Trypanosoma cruzi Thiol-dependent reductase 1, putative (Tc00.1047053503419.30)

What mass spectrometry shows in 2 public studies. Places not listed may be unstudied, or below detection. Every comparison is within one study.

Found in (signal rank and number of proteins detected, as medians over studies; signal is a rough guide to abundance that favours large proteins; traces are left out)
• epimastigotes — no. 110 of 7500 (1 study)
• trypomastigotes — no. 160 of 3400 (1 study)
• cultured cells — no. 270 of 1900 (1 study)
• cultured cells — no. 320 of 1900 (1 study)
• amastigotes — no. 1100 of 4700 (1 study)

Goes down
• amastigote vs epimastigote stage — Trypanosoma cruzi CL Brener parasites — 13-fold (n=8)